Homo sapiens CHST11 (Carbohydrate sulfotransferase 11)

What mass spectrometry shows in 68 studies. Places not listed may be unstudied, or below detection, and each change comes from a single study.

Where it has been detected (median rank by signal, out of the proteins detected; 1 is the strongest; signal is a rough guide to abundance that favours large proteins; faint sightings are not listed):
- lens capsule	no. 280 of 680 (2 studies, 270 to 290)
- anterior lens capsule	no. 840 of 5500 (1 study)
- PEO1 cells	no. 2500 of 6300 (1 study)
- iPSC-derived astrocytes	no. 2900 of 6800 (2 studies, 2400 to 3500)
- SW480 cells	no. 3300 of 7900 (5 studies, 2900 to 4400)
- AML cells	no. 3100 of 6600 (1 study)
- melanoma cells	no. 3400 of 7400 (1 study)
- Jurkat cells	no. 3700 of 7500 (3 studies, 3700 to 4200)
- OCI-AML3 cells	no. 3000 of 4300 (1 study)
- MV4-11 cells	no. 4100 of 7000 (2 studies, 3800 to 4400)
- SCaBER cells	no. 3700 of 5400 (1 study)
- NB4 cells	no. 4000 of 6000 (1 study)
- induced pluripotent stem cells	no. 4100 of 6200 (1 study)
- SK-MEL-28 cells	no. 5600 of 11000 (1 study)
- SW620 cells	no. 4800 of 7900 (1 study)
- microglia	no. 4600 of 7200 (1 study)
- LM2 cells	no. 4600 of 7100 (1 study)
- MFM223 and MDA-MB-231 cells	no. 4700 of 6900 (1 study)
- iPSC-derived cardiomyocytes	no. 6000 of 11000 (1 study)
- cerebral organoids	no. 5000 of 7800 (1 study)
- CD4+ T cells	no. 5000 of 7700 (1 study)
- BT-20 cells	no. 5200 of 8100 (1 study)
- WM239A cells	no. 4900 of 7100 (1 study)
- MDA-MB-231 cells	no. 6300 of 9400 (3 studies, 5900 to 6500)

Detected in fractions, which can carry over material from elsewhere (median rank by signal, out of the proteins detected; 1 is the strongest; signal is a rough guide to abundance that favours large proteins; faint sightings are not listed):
- Kelly cells, culture medium	no. 110 of 690 (1 study)
- SW480 cells, culture medium	no. 260 of 3700 (2 studies, 180 to 340)
- fibroblasts, culture medium	no. 230 of 1300 (1 study)
- NB-19 cells, culture medium	no. 220 of 750 (1 study)
- SW480 cells, extracellular vesicles	no. 380 of 2000 (1 study)
- MDA-MB-231 cells, culture medium	no. 500 of 3000 (1 study)
- PANC-1 cells, culture medium	no. 360 of 1200 (1 study)
- HEK293T cells, culture medium	no. 440 of 1600 (1 study)
- neuroblastoma xenograft, plasma membrane	no. 900 of 4500 (1 study)

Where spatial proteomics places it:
- plasma membrane (UniProt gives Golgi)	THP-1 cells

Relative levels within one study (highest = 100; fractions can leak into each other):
- BT-549 cells 100, SK-BR-3 cells 79, HCC1569 cells 78, HCC1937 cells 66, down to LCC2 cells 39
- A3 cells 100, CCRF-CEM cells 96, COG-LL-332h cells 89, Jurkat cells 86, down to MN-60 cells 15
- Jurkat cells 100, SK-N-AS cells 32, CAL-33 cells 7, HEK293T cells 5
- NCI-H1975 cells culture medium 100, NCI-H1437 cells culture medium 94, NCI-H23 cells culture medium 31
- NOMO-1 cells 100, K562 cells 34, MOLM-16 cells 19
- fractions of MDA-MB-231 cells: motile vesicles 100, small extracellular vesicles 62, blebbisomes 60, large extracellular vesicles 39

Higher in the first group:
- cortical organoids (BrainPhys medium) vs undifferentiated iPSCs — 10-week cortical organoids differentiated from human induced pluripotent stem cells vs human induced pluripotent stem cells (UCLiOO017-A-1 line) — quantified only in BrainPhys organoid (n=3)
- day 7 of neuronal induction vs undifferentiated iPSCs — human iPSC-derived cells carrying doxycycline-inducible NGN2, cultured feeder-free — 2× (n=3)
- day 14 of neuronal induction vs undifferentiated iPSCs — human iPSC-derived cells carrying doxycycline-inducible NGN2, cultured feeder-free — 3× (n=3)
- ATP6V1E1 knockdown vs non-targeting control — lysosomes isolated by Lyso-IP from human K562 CRISPRi cells (total lysosomal extract) — 3.6× (n=3)
- TGF-β for 48 h (samples labelled tgfb_1ug) vs untreated — primary human kidney proximal tubular epithelial cells (hTECs) expanded in culture — 1.3× (n=3)
- TGF-β for 48 h (samples labelled tgfb_2ug) vs untreated — primary human kidney proximal tubular epithelial cells (hTECs) expanded in culture — 1.4× (n=3)
- TGF-β1 vs untreated — conditioned medium of human LX-2 hepatic stellate cell line — 2.8× (n=4)
- palbociclib (7 days) vs DMSO, in serum-containing medium — human MDA-MB-231 breast cancer cells — 1.8× (n=2)
- TGFb1 (20 ng/ml, 5 h) vs untreated, both with SETDB1 knockdown — conditioned medium of immortalized Duchenne muscular dystrophy human myotubes — 4.2× (n=3)
- EZH2 inhibitor vs DMSO — human OCI-Ly8 diffuse large B cell lymphoma cells — quantified only in EZH2 inhibitor (n=4)
- day 8 vs day 0 of neuronal induction, 3D culture — human ReNcell neural stem cells differentiated into neurons — 1.4× (n=2)
- day 18 vs day 0 of neuronal induction, 3D culture — human ReNcell neural stem cells differentiated into neurons — 1.9× (n=2)
- EZH2 inhibitor vs DMSO — human SU-DHL-6 diffuse large B cell lymphoma cells — 2.6× (n=4)
- DOT1L inhibitor plus EZH2 inhibitor vs DMSO — human SU-DHL-6 diffuse large B cell lymphoma cells — 1.7× (n=4)
- chloroquine vs untreated — small extracellular vesicles from human triple-negative breast cancer cells — 1.5× (n=3)
- chloroquine vs untreated, both in MAP1LC3B knockout — small extracellular vesicles from human triple-negative breast cancer cells — 1.7× (n=2)
- temozolomide for 6 days vs untreated — human U251 glioblastoma cells under continuous temozolomide treatment — quantified only in Day 6 (n=5)
- temozolomide for 10 days vs untreated — human U251 glioblastoma cells under continuous temozolomide treatment — quantified only in Day 10 (n=5)
- reconditioning with whole blood vs decellularized — tissue-engineered human veins — 2.1× (n=15)

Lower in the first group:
- TM9SF2 knockdown vs non-targeting shRNA control — human H460 lung cancer cells — 1.7× (n=3)
- induced hepatocytes vs iPSCs, both control — induced hepatocytes differentiated from human iPSCs in culture vs human induced pluripotent stem cells — quantified only in iPSC control (n=5)
- day 2 vs day 0 of neuronal differentiation — H9 human embryonic stem cells differentiating into induced neurons by NGN2 induction — 1.5× (n=2)
- day 4 vs day 0 of neuronal differentiation — H9 human embryonic stem cells differentiating into induced neurons by NGN2 induction — 2.7× (n=2)
- day 6 vs day 0 of neuronal differentiation — H9 human embryonic stem cells differentiating into induced neurons by NGN2 induction — 1.3× (n=2)
- day 10 vs day 0 of neuronal differentiation — H9 human embryonic stem cells differentiating into induced neurons by NGN2 induction — 1.5× (n=2)
- day 12 vs day 0 of neuronal differentiation — H9 human embryonic stem cells differentiating into induced neurons by NGN2 induction — 1.6× (n=2)
- 100 nM crenolanib vs DMSO control — human MOLM-14 acute myeloid leukemia cells — 2× (n=3)
- crenolanib plus HPI-1 combination vs DMSO control — human MOLM-14 acute myeloid leukemia cells — 1.4× (n=3)
- 100 nM crenolanib vs DMSO control — extracellular vesicles secreted by human MOLM-14 acute myeloid leukemia cells — 4.7× (n=3)
- 10 nM crenolanib plus 50 nM HPI-1 vs DMSO control — extracellular vesicles secreted by human MOLM-14 acute myeloid leukemia cells — 3.1× (n=3)
- KANSL2 overexpression vs empty-vector control — human NCI-H929 multiple myeloma cells — 1.7× (n=4)
- RMC-7977 (168 h) vs DMSO — human PANC-1 pancreatic cancer cells — 1.8× (n=3)
- crenolanib vs PDGFB — conditioned medium of human pancreatic stellate cells — 1.7× (n=3)
- day 3 vs day 0 of neuronal induction, 2D culture — human ReNcell neural stem cells differentiated into neurons — 2.1× (n=2)
- day 8 vs day 0 of neuronal induction, 2D culture — human ReNcell neural stem cells differentiated into neurons — 1.7× (n=2)
- SW620 vs SW480 cells — human SW620 colorectal adenocarcinoma cells vs human SW480 colorectal adenocarcinoma cells — 1.8× (n=3)
- MVA infection (12 h) vs mock-infected (12 h) — PMA-differentiated human THP-1 macrophages — 1.4× (n=2)
- MVA infection with cytosine arabinoside (12 h) vs mock-infected (12 h) — PMA-differentiated human THP-1 macrophages — 1.3× (n=2)

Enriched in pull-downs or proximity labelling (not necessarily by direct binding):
- nanoparticle set A enrichment vs no nanoparticles — human cerebrospinal fluid peptides in the flow-through of mixed-mode anion exchange glycopeptide enrichment — quantified only in Nanoparticle A (n=2)
- nanoparticle set B enrichment vs no nanoparticles — human cerebrospinal fluid peptides in the flow-through of mixed-mode anion exchange glycopeptide enrichment — quantified only in Nanoparticle B (n=2)
- biotinylated glycoproteins vs non-biotinylated background, parental cells — culture medium of human 293T cells — quantified only in PAR secretome (n=4)

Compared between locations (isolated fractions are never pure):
- late vs early endosomes, infected without amphotericin B — Homo sapiens A549 cells — 1.6× lower (n=3)
- 100,000 g pellet vs 10,000 g pellet — extracellular vesicles from conditioned medium of human Jurkat cells — 2.2× higher (n=3)
- MoVes vs small EVs — extracellular vesicles from human MDA-MB-231 breast cancer cells — 1.6× higher (n=3)